Title: Rwdd4 – RWD domain-containing protein 4 in Mus musculus

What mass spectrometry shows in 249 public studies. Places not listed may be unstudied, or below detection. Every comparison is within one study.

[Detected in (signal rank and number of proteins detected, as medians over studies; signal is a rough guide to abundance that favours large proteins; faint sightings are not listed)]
  pancreatic epithelial cells [#1400 of 5400 (1 study)]
  activated CD4+ T cells [#1400 of 4800 (1 study)]
  pancreas [#1800 of 7400 (2 studies)]
  BV-2 cells [#1900 of 6200 (3 studies, 1700 to 3300)]
  BMA3.1A7 cells [#1800 of 5500 (1 study)]
  midbrain [#1800 of 5100 (1 study)]
  small cell lung cancer cells [#1900 of 5700 (1 study)]
  renal proximal tubule cells [#1200 of 2000 (1 study)]
  Neuro-2a cells [#2300 of 6900 (3 studies, 2200 to 2500)]
  embryonic fibroblasts [#2300 of 6400 (16 studies, middle half 1900 to 3200)]
  neocortex [#2100 of 5100 (1 study)]
  pancreatic islets [#2500 of 7200 (4 studies, 1700 to 3100)]
  CGR8 cells [#2400 of 6000 (1 study)]
  morula [#1800 of 3300 (1 study)]
  neuroblastoma tumor [#2900 of 8200 (2 studies, 2800 to 2900)]
  skin fibroblasts [#2300 of 5400 (1 study)]
  reticulocytes [#1700 of 2700 (1 study)]
  mIMCD3 cells [#2400 of 5400 (1 study)]
  Hepa 1-6 cells [#2900 of 7800 (1 study)]
  pancreatic cancer cells [#2700 of 7100 (1 study)]
  lens [#1800 of 3200 (1 study)]
  hematopoietic progenitor cells [#2700 of 6600 (1 study)]
  neural stem cells [#2600 of 6200 (2 studies, 2300 to 2900)]
  round spermatids [#2800 of 7000 (1 study)]
  inhibitory forebrain neurons [#2100 of 3800 (1 study)]
  intestine [#3000 of 7800 (2 studies, 1900 to 4100)]
  T cells [#2900 of 6800 (2 studies, 2600 to 3100)]
  cultured microglia [#2900 of 7000 (1 study)]
  immortalized bone marrow-derived macrophages [#2700 of 5700 (2 studies, 2100 to 3200)]
  Ba/F3 cells [#2600 of 5300 (2 studies, 2400 to 2800)]
  Paneth cells (Mus musculus with Salmonella enterica) [#2400 of 4600 (1 study)]
  Th17 cells [#2000 of 3100 (1 study)]
  mammary tumor cells [#1900 of 2700 (1 study)]
  primary hepatocytes [#2600 of 4900 (2 studies, 1700 to 3400)]
  splenic red pulp macrophages [#3000 of 6400 (1 study)]
  Paneth cells [#2500 of 4600 (1 study)]
  paw skin [#3100 of 6900 (2 studies, 3000 to 3200)]
  testis [#3300 of 7800 (4 studies, 3100 to 5400)]
  CD8+ T cells [#3100 of 6800 (10 studies, middle half 1900 to 3400)]
  embryonic cerebral cortex [#3000 of 6200 (2 studies, 2800 to 3100)]
  cardiac outflow tract [#3000 of 6200 (1 study)]
  ovary [#3500 of 7900 (1 study)]
  activated splenocytes [#2800 of 5000 (1 study)]
  peritoneal macrophages [#3200 of 6800 (1 study)]
  RAW264.7 cells [#2800 of 5300 (3 studies, 2600 to 3300)]
  bone marrow-derived macrophages [#3100 of 6300 (5 studies, 2400 to 3800)]
  cytotoxic T cells [#3200 of 6600 (5 studies, 2800 to 3500)]
  MEF cells [#2800 of 5100 (1 study)]
  CD4+ T cells [#3300 of 7100 (6 studies, 1800 to 4900)]
  Pfa1 cells [#2500 of 4100 (1 study)]
  NIH-3T3 cells [#3000 of 5800 (4 studies, 2400 to 3900)]
  spinal cord stem cell cultures [#2800 of 4900 (1 study)]
  B16 cells [#3000 of 5600 (1 study)]
  muscle stem cells [#3300 of 6900 (1 study)]
  brown adipose tissue [#3100 of 6000 (2 studies, 2800 to 3500)]
  mast cells [#3300 of 6600 (1 study)]
  kidney glomerulus [#3800 of 8800 (1 study)]
  microglia [#3400 of 6700 (4 studies, 3100 to 4100)]
  retinal progenitor cells [#2900 of 4700 (1 study)]
  gonadal adipose tissue [#3300 of 6400 (1 study)]
  astrocytes [#3300 of 6200 (1 study)]
  γδT17 cells [#3300 of 6100 (1 study)]
  lung adenocarcinoma cells [#3100 of 5500 (1 study)]
  Hoxb8 progenitor cells [#2900 of 4800 (1 study)]
  lymph node T cells [#3500 of 7000 (1 study)]
  J774A.1 cells [#3300 of 5900 (1 study)]
  IMG microglial cells [#3700 of 7700 (2 studies, 3400 to 4100)]
  embryonic stem cells [#3000 of 5000 (17 studies, middle half 2500 to 3300)]
  right ventricle [#2900 of 4800 (2 studies, 2800 to 3100)]
  LLC cells [#3100 of 5500 (1 study)]
  MutuDC cells [#3400 of 6400 (1 study)]
  left ventricle [#3000 of 4800 (3 studies, 2800 to 3700)]
  fibroblasts [#3800 of 7900 (1 study)]
  brain [#3700 of 7400 (13 studies, middle half 3100 to 4400)]
  femur [#3500 of 6200 (1 study)]
  stomach [#3800 of 7700 (2 studies, 3700 to 4000)]
  cerebellum [#3700 of 7000 (2 studies, 3300 to 4100)]
  heart [#3000 of 4800 (6 studies, 1200 to 4500)]
  large intestine [#3700 of 7300 (1 study)]
  primary myoblasts [#3400 of 6000 (1 study)]
  podocytes [#3800 of 7400 (1 study)]
  liver [#3600 of 6400 (26 studies, middle half 2900 to 3900)]
  LM3 cells [#3400 of 5800 (1 study)]
  activated B cells [#4000 of 7800 (2 studies, 3600 to 4400)]
  gastruloids [#3200 of 5000 (1 study)]
  cortex [#3700 of 6700 (1 study)]
  retina [#3800 of 6900 (2 studies, 3700 to 4000)]
  hippocampus [#3800 of 6700 (9 studies, middle half 3200 to 4000)]
  tenocytes [#3600 of 6200 (1 study)]
  spermatogonia [#3900 of 7300 (1 study)]
  anterior presomitic mesoderm [#4000 of 7500 (1 study)]
  prefrontal cortex [#3500 of 5600 (2 studies, 3400 to 3500)]
  pelvis [#3600 of 6100 (1 study)]
  cerebral cortex [#3800 of 6800 (3 studies, 3200 to 4800)]
  hypothalamus [#3700 of 6300 (5 studies, 1900 to 4400)]
  kidney tubules [#3800 of 6600 (1 study)]
  kidney [#3900 of 6800 (7 studies, 1700 to 6700)]
  cortical neurons [#3800 of 6500 (4 studies, 2300 to 4700)]
  lung fibroblasts [#4000 of 7100 (1 study)]
  thymus [#4200 of 7900 (2 studies, 3200 to 5200)]
  posterior presomitic mesoderm [#4100 of 7400 (1 study)]
  bone marrow [#4100 of 7600 (2 studies, 4000 to 4200)]
  subcutaneous white adipose tissue [#3800 of 6100 (3 studies, 2800 to 4500)]
  immortalized macrophages [#3400 of 4900 (1 study)]
  head [#3700 of 5800 (1 study)]
  somites [#4300 of 7500 (1 study)]
  MIN6 cells [#4600 of 8300 (1 study)]
  forearm bone [#4000 of 6400 (1 study)]
  spleen [#4600 of 8100 (5 studies, 3500 to 5800)]
  colon [#4800 of 8800 (3 studies, 4600 to 5300)]
  sciatic nerve [#4300 of 7000 (3 studies, 3400 to 4800)]
  gonadal white adipocytes [#4500 of 7600 (1 study)]
  embryo [#3900 of 5700 (1 study)]
  blood progenitor cells [#4900 of 8300 (1 study)]
  spinal cord [#4500 of 6900 (1 study)]
  thalamus [#5100 of 8800 (1 study)]
  C2C12 cells [#4600 of 7200 (1 study)]
  lung [#5000 of 8400 (3 studies, 2700 to 5800)]
  glomeruli [#5400 of 9700 (1 study)]
  hippocampal neurons [#4700 of 7300 (2 studies, 4100 to 5400)]
  B cells [#4900 of 7500 (1 study)]
  dorsal root ganglion [#5300 of 8800 (2 studies, 5100 to 5500)]
  Th2 cells [#4900 of 7200 (1 study)]
  ML-1 cells [#4900 of 7100 (1 study)]
  intestinal epithelial cells [#5000 of 7300 (1 study)]
  hepatoma cells [#5500 of 8600 (1 study)]

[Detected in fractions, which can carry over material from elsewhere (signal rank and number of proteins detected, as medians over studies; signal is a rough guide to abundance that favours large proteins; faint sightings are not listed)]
  bone marrow, cytoplasm [#1600 of 7300 (1 study)]

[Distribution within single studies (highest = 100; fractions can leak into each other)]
  BV-2 cells 100, cultured microglia 51, microglia 27
  fractions of neural stem cells: cytosol 100, whole 70, nucleus 19

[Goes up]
  primary B cells from mouse lymph nodes | activated vs naive | 2.6x (n=3)
  CD19+ B cells sorted from lymph nodes of adult C57BL/6 mice | LPS and IL-4 (24 h) vs naive | 2.7x (n=3)
  B cells purified from lymph nodes of adult C57BL/6 mice | anti-CD40 (40 h) vs naive | 2.4x (n=3)
  B cells purified from lymph nodes of adult C57BL/6 mice | anti-CD40 + IL-4 (40 h) vs naive | 2.7x (n=3)
  B cells purified from lymph nodes of adult C57BL/6 mice | anti-IgM (40 h) vs naive | 3.7x (n=3)
  B cells purified from lymph nodes of adult C57BL/6 mice | anti-IgM + anti-CD40 (40 h) vs naive | 3.9x (n=3); this study has 2 more such comparisons
  C2C12 mouse myotubes | sorafenib vs DMSO | quantified only in Sorafenib (n=3)
  EpCAM+ colonic epithelial cells sorted from distal colon of C57BL/6 mice | wild-type C. rodentium-attached cells (6 dpi) vs uninfected | 2.1x (n=3)
  EpCAM+ colonic epithelial cells sorted from distal colon of C57BL/6 mice | CRM12 C. rodentium-attached cells (6 dpi) vs uninfected | 2x (n=3)
  heart tissue of mice | heterozygous Chchd10 mutant knock-in vs wild type | 1.3x (n=4)
  immortalized mouse macrophages (wild type) | LPS (6 h) vs untreated | 2.2x (n=3)
  immortalized mouse macrophages (wild type) | LPS (24 h) vs untreated | 2x (n=3)
  intestinal epithelial cells isolated from the colon of mice | wild-type Citrobacter rodentium infection vs uninfected | 1.4x (n=2)
  liver of male C57BL/6 mice | NPLC0393 vs no NPLC0393, both with CCl4 | 1.4x (n=3)
  cultured primary mouse mast cells | IL-4 vs untreated | 1.9x (n=4)
  cultured primary mouse mast cells | IgE and IL-4 vs untreated | 2.2x (n=4)
  cultured primary mouse mast cells | IgE and IL-33 vs untreated | 1.6x (n=4)
  cultured primary mouse mast cells | IL-4 and IL-33 vs untreated | 2.3x (n=4)
  cultured primary mouse mast cells | IgE, IL-4 and IL-33 vs untreated | 2.2x (n=4)
  mouse NIH-3T3 fibroblasts | valinomycin vs vehicle | 1.9x (n=3)
  sorted male germ cells from mouse testis | round spermatids vs late diplotene spermatocytes | 1.6x (n=3)
  sorted male germ cells from mouse testis | zygotene vs leptotene spermatocytes | 2.5x (n=3)
  sorted male germ cells from mouse testis | early pachytene vs zygotene spermatocytes | 1.9x (n=3)
  visceral white adipose tissue of adult male C57BL/6 mice | high-fat diet in low responders vs control diet | 1.6x (n=6)

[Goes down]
  mouse Ba/F3 cells expressing FLT3-ITD with the insertion in the juxtamembrane domain | quizartinib (24 h) vs untreated | 1.8x (n=4)
  CD8 T cells from spleen of mice | Ant2 knockout vs wild type | quantified only in Wild type (n=5)
  mouse embryonic fibroblasts and early iPSC colonies during reprogramming with Yamanaka factors | CYLD-deficient vs wild-type, day 3 of reprogramming | quantified only in WT day 3 (n=3)
  mouse embryonic fibroblasts and early iPSC colonies during reprogramming with Yamanaka factors | CYLD-deficient vs wild-type, day 4 of reprogramming | quantified only in WT day 4 (n=3)

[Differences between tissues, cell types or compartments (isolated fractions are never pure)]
  Mus musculus | dorsal spinal cord vs dorsal root ganglia | 1.8x higher (n=6)
  Mus musculus nuclear extract | kidney vs liver, ZT4 | 3.5x higher (n=3)
  mouse neural stem cells | nucleus vs whole cell input | 3.5x lower (n=4)
  mouse neural stem cells | nucleus vs cytosol | 5.1x lower (n=4)

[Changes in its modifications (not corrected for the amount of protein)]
  S28 phosphorylation (Q9CPR1): mouse 3T3-L1 adipocytes differentiated in culture | TNF vs untreated, both insulin-stimulated | 1.6x higher (n=4)
  S28 phosphorylation (Q9CPR1): mouse 3T3-L1 adipocytes differentiated in culture | TNF vs untreated, both unstimulated | 1.6x higher (n=4)
  S28 phosphorylation (Q9CPR1): mouse Ba/F3 pro-B cells expressing JAK2 | JAK2 V617F vs wild-type JAK2, both untreated | quantified only in V617F untreated (n=4)